Title: Bos taurus RAB7A, Ras-related protein Rab-7a

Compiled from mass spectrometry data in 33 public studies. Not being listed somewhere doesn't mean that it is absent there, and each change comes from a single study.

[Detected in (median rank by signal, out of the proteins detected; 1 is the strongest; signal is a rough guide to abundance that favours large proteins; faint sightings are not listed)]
granulosa cells [rank 97 of 4100 (1 study)]
myoblasts [rank 210 of 4800 (1 study)]
milk somatic cells [rank 120 of 1500 (1 study)]
4-6 cell embryo [rank 140 of 1600 (1 study)]
embryo [rank 140 of 1700 (1 study)]
8-12 cell embryo [rank 160 of 1600 (1 study)]
corpus luteum [rank 280 of 1700 (1 study)]
blastocyst [rank 320 of 2200 (2 studies, 290 to 360)]
kidney [rank 540 of 5200 (1 study)]
MDBK cells (Bos taurus with Caprine alphaherpesvirus 1) [rank 460 of 3100 (1 study)]
MDBK cells [rank 460 of 3100 (1 study)]
anterior pituitary [rank 540 of 3800 (1 study)]
submandibular gland [rank 490 of 3100 (1 study)]
milk (Bos mutus with Bos taurus) [rank 190 of 410 (1 study)]
cumulus cells [rank 440 of 2100 (1 study)]
rumen epithelium [rank 540 of 3000 (1 study)]
milk [rank 210 of 400 (3 studies, 90 to 220)]
testis [rank 690 of 4400 (1 study)]
arcuate nucleus [rank 730 of 4300 (1 study)]
endometrial epithelial cells [rank 470 of 1700 (1 study)]
vitreous humor [rank 560 of 1200 (1 study)]
oocytes [rank 510 of 840 (1 study)]
cerebral cortex [rank 640 of 1200 (1 study)]

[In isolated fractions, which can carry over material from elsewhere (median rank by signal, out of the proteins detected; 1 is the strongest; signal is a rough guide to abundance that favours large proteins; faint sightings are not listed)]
rod outer segments, membranes [rank 64 of 2900 (1 study)]
BL20 cells, extracellular vesicles (Bos taurus with Theileria annulata) [rank 99 of 810 (1 study)]
retinal rod outer segment discs, membranes [rank 77 of 380 (1 study)]
milk, extracellular vesicles [rank 120 of 490 (1 study)]
infant formula, extracellular vesicles [rank 110 of 480 (1 study)]
seminal plasma, extracellular vesicles [rank 220 of 1800 (1 study)]
heart, mitochondria [rank 320 of 3500 (1 study)]
blood serum, filter-retained particles [rank 230 of 1100 (1 study)]
uterine fluid, extracellular vesicles [rank 370 of 1600 (2 studies, 350 to 400)]
lens cortex, insoluble fraction [rank 360 of 1200 (1 study)]

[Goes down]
blastocyst vs 8-12 cell stage — pools of 4 in vivo-developed embryos from Holstein donor cows — 2.5× (n=4)